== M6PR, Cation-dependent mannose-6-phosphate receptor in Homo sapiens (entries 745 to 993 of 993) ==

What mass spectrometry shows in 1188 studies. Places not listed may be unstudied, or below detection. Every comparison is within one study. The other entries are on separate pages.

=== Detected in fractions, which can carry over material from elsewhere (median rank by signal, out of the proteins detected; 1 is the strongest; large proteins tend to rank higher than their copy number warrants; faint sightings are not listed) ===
* SK-OV-3 cells, extracellular vesicles: no. 210 of 1200 (1 study)
* monocytes, cell surface: no. 140 of 500 (1 study)
* SK-N-BE(2)-C cells, plasma membrane: no. 430 of 4900 (1 study)
* MDA-MB-231 cells, extracellular vesicles: no. 240 of 1500 (2 studies, 190 to 290)
* THP-1 cells, cell surface: no. 150 of 540 (1 study)
* AGS cells, extracellular vesicles: no. 240 of 1400 (1 study)
* MCF10A cells, extracellular vesicles: no. 210 of 1000 (1 study)
* LAPC-4 cells, extracellular vesicles: no. 490 of 5600 (1 study)
* REH cells, cell surface: no. 320 of 2300 (1 study)
* MIA PaCa-2 cells, cell surface: no. 250 of 1300 (1 study)
* RS4;11 cells, cell surface: no. 350 of 2600 (1 study)
* A3.01 cells, extracellular vesicles: no. 190 of 770 (1 study)
* Caco-2 cells, membranes: no. 370 of 2600 (1 study)
* B-ALL cell lines, cell surface: no. 200 of 750 (1 study)
* EBV B lymphoblastoid cells, cell surface: no. 400 of 2700 (1 study)
* bone marrow, extracellular vesicles: no. 240 of 950 (1 study)
* IMR-5 cells, plasma membrane: no. 540 of 4500 (1 study)
* Jurkat cells, extracellular vesicles: no. 490 of 3600 (1 study)
* glioblastoma cells, mitochondria-associated membranes: no. 700 of 7500 (1 study)
* Kelly cells, plasma membrane: no. 480 of 3400 (1 study)
* U2OS cells, mitochondrial membranes: no. 520 of 3600 (1 study)
* neuroblastoma xenograft, plasma membrane: no. 570 of 4300 (1 study)
* Caco-2 cells, extracellular vesicles: no. 360 of 1700 (1 study)
* PLB-985 cells, extracellular vesicles: no. 340 of 1500 (1 study)
* SW480 cells, extracellular vesicles: no. 400 of 2000 (1 study)
* PLB-985 cells, extracellular vesicles (Homo sapiens with Aspergillus fumigatus): no. 350 of 1500 (1 study)
* ARPE-19 cells, extracellular vesicles: no. 370 of 1700 (1 study)
* OVCAR-8 cells, cell surface: no. 340 of 1300 (1 study)
* skin, amyloid fibril extract: no. 400 of 1900 (1 study)
* AMO-1 cells, cell surface: no. 490 of 2800 (2 studies, 360 to 620)
* U2OS cells, mitochondria-enriched membranes: no. 590 of 3900 (1 study)
* KU812 cells, RNA-binding proteome: no. 360 of 1400 (1 study)
* PANC-1 cells, cell surface: no. 360 of 1400 (1 study)
* TOM-1 cells, cell surface: no. 460 of 2300 (1 study)
* SH-SY5Y cells, cell surface: no. 470 of 2300 (1 study)
* C91/PL cells, virions (Homo sapiens with Human T-lymphotropic virus 1): no. 460 of 2100 (1 study)
* MIHA cells, extracellular vesicles: no. 420 of 1800 (1 study)
* HEK293T cells, extracellular vesicles: no. 490 of 2300 (4 studies, 350 to 580)
* blood plasma, extracellular vesicles: no. 540 of 2700 (2 studies, 400 to 680)
* myeloma plasma cells, cell surface: no. 470 of 2000 (1 study)
* induced pluripotent stem cells, mitochondria-enriched membranes: no. 610 of 3300 (1 study)
* HCT116 cells, membranes: no. 590 of 3100 (2 studies, 550 to 630)
* KOPN-8 cells, cell surface: no. 500 of 2100 (1 study)
* PNT2 cells, membranes: no. 600 of 3000 (1 study)
* SK-BR-3 cells, membranes: no. 540 of 2500 (1 study)
* NCCIT cells, membranes: no. 640 of 3400 (1 study)
* HCT116 cells, extracellular vesicles: no. 490 of 1800 (1 study)
* SEM cells, cell surface: no. 560 of 2400 (1 study)
* COLO 205 cells, extracellular vesicles: no. 520 of 2100 (1 study)
* vascular smooth muscle cells, extracellular vesicles: no. 710 of 3900 (1 study)
* BV-173 cells, cell surface: no. 600 of 2500 (1 study)
* appendix, lysosome-enriched fraction: no. 550 of 2100 (1 study)
* hippocampus, RIPA buffer extract: no. 780 of 4200 (1 study)
* HEK293 cells, exported nanoparticle-condensate complexes: no. 650 of 2500 (1 study)
* HEK293 cells, mitochondria: no. 1100 of 7000 (2 studies)
* engineered vascular tissue, soluble extract: no. 1200 of 8100 (1 study)
* LoVo cells, extracellular vesicles: no. 580 of 2000 (1 study)
* BEL-1 cells, cell surface: no. 630 of 2300 (1 study)
* HEK293T cells, REEP5-positive ER membrane vesicles: no. 800 of 3700 (1 study)
* MOLM-13 cells, mitochondria: no. 620 of 2100 (1 study)
* IMR-90 cells, soluble fraction: no. 1100 of 7100 (1 study)
* glomerulus, cellular fraction: no. 660 of 2300 (1 study)
* plasma cells, cell surface: no. 820 of 3500 (1 study)
* umbilical vein endothelial cells, mitochondria: no. 760 of 2900 (1 study)
* HIPEC cells, extracellular vesicles: no. 660 of 2200 (1 study)
* HEK293F cells, cytoplasm: no. 1100 of 5700 (1 study)
* retina, RIPA buffer extract: no. 960 of 4600 (1 study)
* brain white matter, myelin: no. 970 of 4600 (1 study)
* fibroblasts, organelles (Homo sapiens with Murine respirovirus): no. 1200 of 6700 (1 study)
* K562 cells, NP-40-soluble fraction: no. 1100 of 5400 (1 study)
* K562 cells, mitochondria insoluble fraction: no. 800 of 2700 (1 study)
* 16HBE14o- cells, microvesicles: no. 990 of 3800 (1 study)
* metastatic melanoma tissue, extracellular vesicles: no. 1300 of 6000 (1 study)
* HEK293T cells, microsomes: no. 1300 of 6400 (1 study)
* kidney organoids, cellular fraction: no. 1100 of 4100 (1 study)
* virions (Zaire ebolavirus with Homo sapiens): no. 960 of 3300 (1 study)
* BEAS-2B cells, cytoplasm: no. 1100 of 3800 (1 study)
* fibroblasts, organelles: no. 1400 of 6700 (1 study)
* MDA-MB-231 cells, membranes: no. 1200 of 4300 (1 study)
* HEK293 cells, nucleoplasm: no. 1200 of 4000 (1 study)
* LS1034 cells, culture medium: no. 1700 of 5700 (1 study)
* cerebral cortex, microvessels: no. 1800 of 6100 (1 study)
* engineered vascular tissue, ECM-enriched extract (guanidine): no. 2200 of 7800 (1 study)

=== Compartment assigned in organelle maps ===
* Golgi apparatus, including endosome and lysosome: HCC827 cells, MCF7 cells, NCI-H322 cells, U251 cells

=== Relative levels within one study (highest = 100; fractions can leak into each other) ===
* hCMEC/D3 cells plasma membrane 100, hCMEC/D3 cells crude membranes 82, HBMEC/ciB cells plasma membrane 42, HBMEC/ciB cells crude membranes 35
* BT-549 cells 100, HCC1937 cells 86, HCC1954 cells 78, HCC1187 cells 73, down to HCC1569 cells 56
* Kupffer cells 100, hepatic stellate cells 73, hepatocytes 54, liver sinusoidal endothelial cells 22
* RKO cells 100, HT-29 cells 55, induced pluripotent stem cells 45
* ACHN cells 100, Caki-1 cells 94, A-498 cells 51, ECRF24 cells 48, down to Caki-2 cells 46
* REH cells cell surface 100, RS4;11 cells cell surface 87, EBV B lymphoblastoid cells cell surface 84, TOM-1 cells cell surface 70, down to SUP-B15 cells cell surface 27
* HL-60 cells 100, ML-2 cells 87, ME-1 cells 72, THP-1 cells 71, down to MM6 cells 24
* SK-MEL-3 cells 100, G-361 cells 55, SK-MEL-1 cells 53, SH-4 cells 35, down to RPMI-7951 cells 28
* SU.86.86 cells 100, TT cells 73, COR-L24 cells 57, KYSE-270 cells 44
* 2102Ep cells 100, embryonic stem cells 35
* fractions of trophectoderm stem cells: whole 100, extracellular vesicles 44
* SK-N-AS cells 100, Jurkat cells 67, CAL-33 cells 49, HEK293T cells 40
* HLE cells 100, PLC/PRF/5 cells 89, SNU-387 cells 60, HLF cells 58, down to HuH-1 cells 11
* SK-MEL-2 cells 100, SK-MEL-147 cells 87, LPS141 cells 53, BLM cells 51, down to Jurkat cells 31
* Panc 10.05 cells 100, PANC-1 cells 73, HPAC cells 62, SW1990 cells 52, down to AsPC-1 cells 22
* HLE cells 100, PLC/PRF/5 cells 89, SNU-387 cells 59, HLF cells 57, down to HuH-1 cells 11
* NCI-H23 cells culture medium 100, NCI-H1437 cells culture medium 34, NCI-H1975 cells culture medium 30
* astrocytes 100, GIN8 cells 57, GIN28 cells 57, GIN31 cells 49
* CaOV3 cells 100, JHOC-5 cells 91, NIH:OVCAR-3 cells 69, ES-2 cells 61, down to OVSAHO cells 36
* MOLM-16 cells 100, NOMO-1 cells 51, K562 cells 36
* BT-549 cells 100, MDA-MB-231 cells 38, MCF10A cells 33
* fractions of HEK293T cells: REEP5-positive ER membrane vesicles 100, microsomes 67, whole 22
* fractions of HEK293T cells: microsomes 100, SEC61b-positive ER membrane vesicles 51, whole 19
* fractions of MDA-MB-231 cells: large extracellular vesicles 100, motile vesicles 100, blebbisomes 52, small extracellular vesicles 46

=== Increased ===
* vemurafenib (24 h) vs untreated — human A375 melanoma cells — 1.6-fold (n=3)
* Crohn's disease affected area vs control — ascending colon biopsies from pediatric patients — 2.4-fold (n=32)
* ulcerative colitis affected area vs control — ascending colon biopsies from pediatric patients — 2.5-fold (n=30)
* 24 h after induction vs uninduced, both DMSO vehicle — chromatin fraction of human BLaER1 cells — 2.6-fold (n=3)
* BT-549 triple-negative breast cancer cells vs non-tumorigenic MCF-10A cells — human BT-549 breast cancer cells vs human MCF-10A breast epithelial cells — 2.7-fold (n=9)
* 96 h after BCR stimulation vs before stimulation — primary chronic lymphocytic leukemia B cells from peripheral blood of patients, cultured ex vivo — 1.7-fold (n=6)
* primary colorectal cancer tumour vs normal colon tissue — formalin-fixed paraffin-embedded tissue from colorectal cancer patients — 1.5-fold (n=16)
* 1% O2 vs 20% O2 for 7 days — primary human coronary artery endothelial cells cultured for 7 days — 2.1-fold (n=5)
* cortical organoids (IDMA medium) vs undifferentiated iPSCs — 10-week cortical organoids differentiated from human induced pluripotent stem cells vs human induced pluripotent stem cells (UCLiOO017-A-1 line) — 1.7-fold (n=3)
* cortical organoids (BrainPhys medium) vs undifferentiated iPSCs — 10-week cortical organoids differentiated from human induced pluripotent stem cells vs human induced pluripotent stem cells (UCLiOO017-A-1 line) — 2.4-fold (n=3)
* Torin plus ATR inhibitor vs Torin alone — cultured human cells (FamC set) — 1.5-fold (n=4)
* Torin plus ATR inhibitor vs Torin alone — cultured human cells (FamB set) — 1.5-fold (n=4)
* STM METTL3 inhibitor vs DMSO — cultured human cells — 1.5-fold (n=4)
* 5 µM FRB44 vs untreated — patient-derived GNS166 glioma stem cells cultured as adherent neural stem cell cultures — 2.3-fold (n=4)
* 5 µM FRB56 vs untreated — patient-derived GNS166 glioma stem cells cultured as adherent neural stem cell cultures — 2.4-fold (n=4)
* CB093 (24 h) vs DMSO — human HCT-116 colon cancer cells — 1.6-fold (n=4)
* simvastatin (25 µM, 48 h) vs vehicle control — human HepG2 cells — 2-fold (n=3, technical repeats)
* HCMV infection (48 h) vs mock, in wild-type cells — human HFF-1 foreskin fibroblasts — 1.9-fold (n=4)
* HCMV infection (72 h) vs mock, in wild-type cells — human HFF-1 foreskin fibroblasts — 2-fold (n=4)
* vaccinia virus infection (18 h) vs mock — human HFFF-TERT fibroblasts, cell-surface glycoprotein enrichment — 1.9-fold (n=2)
* ATRA (10 µM, 72 h) vs no ATRA, wild type — human HL-60 cells — 1.7-fold (n=2)
* day 4 vs day 0 of neuronal differentiation — H9 human embryonic stem cells differentiating into induced neurons by NGN2 induction — 1.5-fold (n=2)
* FAM134A/B/C, TEX264 and CCPG1 quintuple knockout vs wild type — day-12 induced neurons derived from human H9 embryonic stem cells — 1.3-fold (n=3)
* ATG12 knockout vs wild type — day-12 induced neurons derived from human H9 embryonic stem cells — 1.8-fold (n=3)
* ATG12 knockout vs wild type — human H9 embryonic stem cell-derived induced neurons at day 20 of differentiation — 1.5-fold (n=4)
* JC polyomavirus infection (day 14) vs mock infection — small extracellular vesicles from the supernatant of human iPSC-derived astrocytes — 5-fold (n=4)
* JC polyomavirus infection (day 21) vs mock infection — small extracellular vesicles from the supernatant of human iPSC-derived astrocytes — 5.5-fold (n=4)
* JC polyomavirus infection (day 28) vs mock infection — small extracellular vesicles from the supernatant of human iPSC-derived astrocytes — 3.8-fold (n=4)
* day 13 of differentiation vs day 0 iPSCs — human Ff-I01 iPSCs differentiated into hepatocyte-like cells in 2D culture — 1.4-fold (n=3)
* day 17 of differentiation vs day 0 iPSCs — human Ff-I01 iPSCs differentiated into hepatocyte-like cells in 2D culture — 2.2-fold (n=2)
* day 21 of differentiation vs day 0 iPSCs — human Ff-I01 iPSCs differentiated into hepatocyte-like cells in 2D culture — 1.5-fold (n=3)
* ATP6V1E1 knockdown vs non-targeting control — lysosomes isolated by Lyso-IP from human K562 CRISPRi cells (total lysosomal extract) — 1.3-fold (n=3)
* lymphocyte-rich hepatocellular carcinoma vs adjacent normal tissue — formalin-fixed paraffin-embedded liver tissue from patients with hepatocellular carcinoma — 1.6-fold (n=13)
* severe alcohol-related hepatitis vs healthy liver — RIPA-soluble protein fraction of human liver tissue — 2.3-fold (n=11)
* severe alcohol-related hepatitis vs alcohol-related cirrhosis — RIPA-soluble protein fraction of human liver tissue — 2.1-fold (n=12)
* M1 macrophages vs monocytes — monocyte-derived myeloid cells from healthy human blood donors vs monocytes from healthy human blood donors — 1.8-fold (n=3)
* M2 macrophages vs monocytes — monocyte-derived myeloid cells from healthy human blood donors vs monocytes from healthy human blood donors — 1.8-fold (n=3)
* DNMT3L knockout vs wild type — chromatin-enriched fraction of human H9 naive pluripotent stem cells — 2.2-fold (n=3)
* acinar cell carcinoma vs normal — formalin-fixed paraffin-embedded pancreas tissue from people — 2.3-fold (n=9)
* pancreatoblastoma vs normal — formalin-fixed paraffin-embedded pancreas tissue from people — 2.5-fold (n=9)
* pancreatic ductal adenocarcinoma vs normal — formalin-fixed paraffin-embedded pancreas tissue from people — 1.7-fold (n=9)
* JWJ-01-306 (5 days) vs DMSO — human pancreatic ductal adenocarcinoma cells — 1.8-fold (n=3)
* sotorasib plus JWJ-01-306 vs sotorasib alone (5 days) — human pancreatic ductal adenocarcinoma cells — 1.6-fold (n=3)
* day 59 duct-like organoids vs day 13 pancreatic progenitors — pancreatic cells differentiated in vitro from human embryonic stem cell line HUES8 — 1.6-fold (n=3)
* 500 nM brequinar (7 days) vs DMSO — human PaTu-8902 pancreatic cancer cells — 1.3-fold (n=3)
* 5 uM brequinar (7 days) vs DMSO — human PaTu-8902 pancreatic cancer cells — 1.5-fold (n=3)
* BCH-HSP-C01 vs DMSO vehicle, in AP4B1 knockout cells — retinoic acid-differentiated human SH-SY5Y neuroblastoma cells — 1.5-fold (n=6)
* differentiation for 10 days vs undifferentiated, wild type — human SH-SY5Y neuroblastoma cells — 2.1-fold (n=3)
* 2 days after wounding vs 1 day after wounding — full-thickness skin biopsies from leg wounds of healthy older adults — 1.4-fold (n=14)
* 7 days after wounding vs 1 day after wounding — full-thickness skin biopsies from leg wounds of healthy older adults — 1.3-fold (n=14)
* FB23-2 (8 µM, 24 h) vs DMSO — patient-derived SU-DIPGXIII diffuse midline glioma cells — 1.9-fold (n=3)
* PMA-differentiated M0 macrophages vs undifferentiated THP-1 monocytes — PMA-differentiated human THP-1 macrophages vs human THP-1 cells — 1.9-fold (n=3)
* reconditioning with whole blood vs decellularized — tissue-engineered human veins — 2.4-fold (n=15)
* severe obesity vs non-obese controls — visceral abdominal adipose tissue of adults — 1.6-fold (n=16)
* etoposide-resistant WERI-ETOR vs parental WERI-RB1 — human WERI-RB1 retinoblastoma cells — 2-fold (n=5)

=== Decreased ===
* Plasmax vs EMEM culture medium — human CRL-1620 brain cancer cells — quantified only in EMEM (n=3)
* 120 days of differentiation vs undifferentiated stem cells — human neocortex-derived neuroepithelial stem cell cultures — 1.9-fold (n=2)
* MRPS31 knockout vs wild type — human HEK293 cells — 1.6-fold (n=4)
* RSL3 vs vehicle (DMSO) — human HT-1080 fibrosarcoma cells — 1.5-fold (n=3)
* 25 µM mitragynine (24 h) vs DMSO vehicle — human HT-29 colorectal adenocarcinoma cells — 1.8-fold (n=5)
* iPSC 201B7 vs parental dermal fibroblasts — human induced pluripotent stem cells 201B7 vs human dermal fibroblasts HDF1388 in culture — 2.2-fold (n=3)
* day 21 of neuronal differentiation vs undifferentiated iPSCs — human KOLF2.1J iPSCs differentiated into neurons in culture — 1.5-fold (n=5)
* day 28 of neuronal differentiation vs undifferentiated iPSCs — human KOLF2.1J iPSCs differentiated into neurons in culture — 1.9-fold (n=5)
* basal-out suspension culture vs Matrigel culture, both in differentiation medium for 6 days — human jejunal enteroids derived from adult stem cells — 1.8-fold (n=4)
* apical-out suspension culture vs Matrigel culture, both in differentiation medium for 6 days — human jejunal enteroids derived from adult stem cells — 3-fold (n=4)
* chronic BRAF-inhibitor resistant vs parental, both DMSO-treated — human K029A melanoma cells — 1.7-fold (n=3)
* differentiation day 3 (72 h) vs proliferating myoblasts (day -1) — immortalized human KM155C25 skeletal muscle satellite cells — 1.4-fold (n=3)
* long-term estrogen-deprived (LTED) vs parental, both serum-starved and unstimulated — human MCF7 breast cancer cells — 1.6-fold (n=3)
* long-term estrogen-deprived (LTED) cells in their own estrogen-free medium vs parental cells in normal medium — human MCF7 breast cancer cells — 1.7-fold (n=3)
* tamoxifen-resistant (TAMR) cells with 4-hydroxytamoxifen vs parental cells in normal medium — human MCF7 breast cancer cells — 1.6-fold (n=3)
* long-term estrogen deprivation vs parental regular medium — human MCF7 breast cancer cells — 1.7-fold (n=3)
* 100 nM crenolanib vs DMSO control — extracellular vesicles secreted by human MOLM-14 acute myeloid leukemia cells — 2.1-fold (n=3)
* 10 nM crenolanib plus 50 nM HPI-1 vs DMSO control — extracellular vesicles secreted by human MOLM-14 acute myeloid leukemia cells — 2.1-fold (n=3)
* PC3 prostate cancer cells vs benign RWPE-1 cells, both in MEM — human PC3 prostate cancer cells vs human RWPE-1 benign prostate epithelial cells — 2.2-fold (n=3)
* day 3 vs day 0 of neuronal induction, 2D culture — human ReNcell neural stem cells differentiated into neurons — 1.9-fold (n=2)
* day 8 vs day 0 of neuronal induction, 2D culture — human ReNcell neural stem cells differentiated into neurons — 2.1-fold (n=2)
* day 18 vs day 0 of neuronal induction, 2D culture — human ReNcell neural stem cells differentiated into neurons — 1.7-fold (n=2)
* day 3 vs day 0 of neuronal induction, 3D culture — human ReNcell neural stem cells differentiated into neurons — 1.4-fold (n=2)
* day 8 vs day 0 of neuronal induction, 3D culture — human ReNcell neural stem cells differentiated into neurons — 1.4-fold (n=2)
* KSFM vs MEM culture medium in RWPE-1 cells — human RWPE-1 benign prostate epithelial cells — 1.6-fold (n=3)
* differentiated vs undifferentiated, wild type — human SH-SY5Y neuroblastoma cells — 1.8-fold (n=3)
* FT671 vs DMSO, undifferentiated — human SH-SY5Y neuroblastoma cells — 1.7-fold (n=3)
* ST8Sia2 siRNA silencing vs transfection reagent alone, both infected with T. cruzi — human SH-SY5Y neuroblastoma cells infected with Trypanosoma cruzi — quantified only in control (n=3)
* periprosthetic joint infection vs non-infectious arthroplasty failure — sonicate fluid from arthroplasty components removed at revision surgery from people — 2.1-fold (n=24)
* TA shRNA knockdown vs wild type (10 days) — human WaGa Merkel cell carcinoma cells — 1.6-fold (n=3)

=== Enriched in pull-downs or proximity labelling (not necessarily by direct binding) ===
* HA-calnexin pull-down vs HA tag alone, mock-infected — anti-HA pull-downs from human A549 cells constitutively expressing HA-tagged proteins — quantified only in CNX mock (n=4)
* FLAG-PLIN5 pull-down vs FLAG-β-Gal pull-down — anti-FLAG pull-downs from human AC16 cardiomyocytes — quantified only in PLIN5 wt IP (n=3)
* biotin-labelled surface pull-down vs no-biotin control — surface-biotinylated proteins from immortalized human astrocyte cell line — quantified only in Astro biotin (n=3)
* anti-PD-L1 proximity biotinylation pull-down vs IgG1 isotype control — streptavidin pull-downs of surface proximity-biotinylated proteins from human BLM melanoma cells — 3.3-fold (n=3)
* x-alk-IAA probe with UV vs DMSO vehicle — neutravidin pull-downs of clicked probe-labeled proteins from human epithelial cancer cells — quantified only in x-alk-IAA UV (n=4)
* x-alk-IAA probe with UV vs without UV — neutravidin pull-downs of clicked probe-labeled proteins from human epithelial cancer cells — quantified only in x-alk-IAA UV (n=4)
* HA lysosome IP vs FLAG control IP, both DMSO-treated — lysosome immunoprecipitates (LysoIP, HA-tagged) from patient-derived glioblastoma stem-like cells vs FLAG-tag control immunoprecipitates from patient-derived glioblastoma stem-like cells — 3.8-fold (n=4)
* HA lysosome IP vs FLAG control IP, both mepazine-treated — lysosome immunoprecipitates (LysoIP, HA-tagged) from patient-derived glioblastoma stem-like cells vs FLAG-tag control immunoprecipitates from patient-derived glioblastoma stem-like cells — 3.8-fold (n=4)
* FLAG-ACAD11 pull-down vs empty vector control pull-down — anti-FLAG pull-downs from human HEK293 cells — 10-fold (n=5)
* Drp1 nanotrap D7 pull-down vs GFP-Trap control — anti-Drp1 nanotrap and GFP-Trap pull-downs from soluble lysates of human HEK293 cells — quantified only in D7 nanotrap (n=3)
* GlcNAz labeling vs no GlcNAz — GlcNAz click-chemistry pull-downs from human HEK293T cells — 4.4-fold (n=3)
* organic solvent extraction of cross-linked nucleic acid-protein complexes vs total cell lysate — human 293T cells — 5.1-fold (n=3)
* TMEM192-3xHA vs TMEM192-2xFLAG IP, in parental cells — lysosome immunoprecipitations from human 293T cells expressing tagged TMEM192 — 3.7-fold (n=4)
* biotinylated glycoproteins vs non-biotinylated background, parental cells — cell surface of human 293T cells — 50-fold (n=4)
* biotinylated glycoproteins vs non-biotinylated background, TECPR2 mutant cells — cell surface of human 293T cells — 53-fold (n=4)
* ZDHHC20(Y181G) vs wild-type ZDHHC20, both labelled with 18-Bz probe — probe-labelled, click-enriched proteins from human HEK293T cells overexpressing ZDHHC20 — quantified only in Y181G mutant (n=4)
* endosome APEX2 (2xFYVE) vs cytosolic APEX2 (NES) — streptavidin pull-downs of APEX2-biotinylated proteins from human HEK293T cells — 4.9-fold (n=3)
* late endosome/lysosome APEX2 (LAMTOR1) vs cytosolic APEX2 (NES) — streptavidin pull-downs of APEX2-biotinylated proteins from human HEK293T cells — 3.8-fold (n=3)
* anti-G9a pull-down vs control IgG pull-down — immunoprecipitates from human induced pluripotent stem cells — quantified only in G9a IP (n=3, technical repeats)
* Kv1.3-TurboID fusion pull-down vs non-TurboID control pull-down — streptavidin pull-downs of biotinylated proteins from human Jurkat T cells — quantified only in Kv1.3-TurboID (n=3)
* galectin-9 IP vs isotype IgG IP — anti-galectin-9 immunoprecipitates from human monocyte-derived dendritic cells vs anti-IgG isotype control immunoprecipitates from human monocyte-derived dendritic cells — quantified only in Gal9 IP (n=3)
* biotin-labelled surface pull-down vs no-biotin control — surface-biotinylated proteins from human NCH82 glioblastoma cells — quantified only in NCH82 biotin (n=3)
* Ac4GalNAz-labelled pull-down vs vehicle (DMSO) pull-down — streptavidin pull-downs of newly synthesized extracellular matrix proteins from human NCI-H358 lung carcinoma cells grown in decellularized rat lung scaffolds — 3.5-fold (n=3)
* ZDHHC15(Y184G) vs wild-type ZDHHC15, both labelled with 20-cPr probe — probe-labelled, click-enriched proteins from human PANC-1 cells overexpressing ZDHHC15 — quantified only in Y184G mutant (n=4)
* ZDHHC20(Y181G) vs wild-type ZDHHC20, both labelled with 18-Bz probe — probe-labelled, click-enriched proteins from human PANC-1 cells overexpressing ZDHHC20 — quantified only in Y181G mutant (n=4)
* endocytosed biotinylated capture vs control capture, hypoxia — streptavidin pull-downs from patient-derived glioblastoma culture U3017MG — 9.6-fold (n=3)
* biotin-labelled surface pull-down vs no-biotin control — surface-biotinylated proteins from human U-87 MG glioblastoma cells — quantified only in U87 biotin (n=3)
* endocytosed biotinylated capture vs control capture, normoxia — streptavidin pull-downs from human U87MG glioma cells — quantified only in Endocytosed normoxia (n=3)
* endocytosed biotinylated capture vs control capture, hypoxia — streptavidin pull-downs from human U87MG glioma cells — quantified only in Endocytosed hypoxia (n=3)

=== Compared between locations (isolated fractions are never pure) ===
* late vs early endosomes, infected without amphotericin B — Homo sapiens A549 cells — 1.7-fold lower (n=3)
* adipocyte-fraction EVs vs stromal vascular fraction EVs — Homo sapiens extracellular vesicles — 1.8-fold higher (n=11)
* density fraction 4 (endo-lysosomal-enriched EVs) vs fraction 1 (plasma membrane-enriched EVs) — extracellular vesicles isolated by density gradient from postmortem brain tissue of individuals with Alzheimer's disease — 5.5-fold higher (n=8)
* density fraction 7 (mitochondria-enriched EVs) vs fraction 4 (endo-lysosomal-enriched EVs) — extracellular vesicles isolated by density gradient from postmortem brain tissue of individuals with Alzheimer's disease — 2.2-fold lower (n=8)
* membrane/organelle fraction vs cytosol, resting cells — Homo sapiens CD4+ T cells — 4.5-fold higher (n=3)
* isolated cerebral vessels vs bulk cortical tissue — cortical brain tissue of healthy adult humans — 2.8-fold higher (n=4)
* exomeres vs extracellular vesicle pellet, 2D culture — conditioned medium of human DiFi colorectal cancer cells — quantified only in EV pellet 2D (n=3)
* supermeres vs extracellular vesicle pellet, 2D culture — conditioned medium of human DiFi colorectal cancer cells — quantified only in EV pellet 2D (n=3)
* fibroblasts vs iPSCs — Homo sapiens — 1.4-fold higher (n=3)
* HBMEC/ciB vs hCMEC/D3 plasma membrane — Homo sapiens plasma membrane — 2.4-fold lower (n=3)
* microsomes vs cell lysate — human HEK293T cells expressing cleavable epitope-tagged REEP5 — 2.9-fold higher (n=3)
* microsomes vs cell lysate — human HEK293T cells expressing cleavable epitope-tagged SEC61b — 4.8-fold higher (n=3)
* HUVECs vs iPSCs — Homo sapiens — 1.9-fold lower (n=3)
* 100,000 g pellet vs 10,000 g pellet — extracellular vesicles from conditioned medium of human Jurkat cells — 4.7-fold higher (n=3)
* KURAMOCHI vs NIHOVCAR3 cells — Homo sapiens — 1.6-fold lower (n=6)
* KURAMOCHI vs CAOV3 cells — Homo sapiens — 2.3-fold lower (n=6)
* liver sinusoidal endothelial cells vs hepatocytes — Homo sapiens — 2.4-fold lower (n=3)
* low-density vs normal-density neutrophils, both from G-CSF-treated donors — Homo sapiens — 2.1-fold higher (n=6)
* MoVes vs small EVs — extracellular vesicles from human MDA-MB-231 breast cancer cells — 2.3-fold higher (n=3)
* PC3 vs 22RV1 cells, both vehicle controls in full medium — Homo sapiens — 3.7-fold lower (n=2)
* RKO cells vs iPSCs — Homo sapiens — 2.2-fold higher (n=3)
* small extracellular vesicles vs cell lysate — human SW480 colorectal cancer cells — 1.9-fold higher (n=3)
* fibroblast-like synoviocytes vs mesenchymal stromal cells — Homo sapiens — 1.7-fold lower (n=5)
* extracellular vesicles vs whole cell lysate — Homo sapiens trophectoderm stem cells — 2.1-fold lower (n=6)

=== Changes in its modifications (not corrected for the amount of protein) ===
* S267 phosphorylation (P20645): DYRK1A(WT)-SFB overexpression vs parental — human RPE-1 retinal pigment epithelial cells — 1.9-fold higher (n=4)
* S267 phosphorylation (P20645): kinase-dead DYRK1A(K188R)-SFB vs wild-type DYRK1A-SFB overexpression — human RPE-1 retinal pigment epithelial cells — 2.1-fold lower (n=4)
* S267 phosphorylation (P20645): LB-100 (4 µM, 12 h) vs untreated — human SW-480 colorectal adenocarcinoma cells — 2-fold higher (n=4)